Homo sapiens HOXD11 Homeobox protein Hox-D11

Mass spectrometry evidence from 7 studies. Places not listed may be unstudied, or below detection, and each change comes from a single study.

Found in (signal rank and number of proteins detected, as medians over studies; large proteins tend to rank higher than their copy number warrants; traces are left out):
- HEK293 cells [no. 7300 of 11000 (1 study)]

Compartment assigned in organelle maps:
- nucleus [HEK293 cells]

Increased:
- human NB1 neuroblastoma cells | ALKAL2 with lorlatinib vs ALKAL2 alone, 24 h | 1.6x (n=2)

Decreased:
- human HEK293 cells | BI03058451 (1 µM, 24 h) vs DMSO | 1.5x (n=3)
- human HEK293 cells | cycloheximide (100 µg/ml, 24 h) vs DMSO | 1.4x (n=3)
- human HEK293 cells | CC-885 (1 µM, 24 h) vs DMSO | 1.4x (n=3)
- human HEK293 wild-type cells | hypoxia (1% O2, 1 week) vs normoxia (21% O2) | 1.7x (n=3)

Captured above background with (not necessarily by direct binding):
- APEX proximity-labelling streptavidin pull-downs from human HEK293 cells expressing mu-opioid receptor | EYA4-APEX vs cytosolic APEX | 6.1x (n=3)
- streptavidin pull-downs of biotinylated proteins from human HEK293T cells | N-terminal BirA-PAX3-FOXO1 proximity labelling vs BirA alone | quantified only in N-BirA PAX3-FOXO1 (n=4)
- streptavidin pull-downs of biotinylated proteins from human HEK293T cells | C-terminal BirA-PAX3-FOXO1 proximity labelling vs BirA alone | quantified only in C-BirA PAX3-FOXO1 (n=4)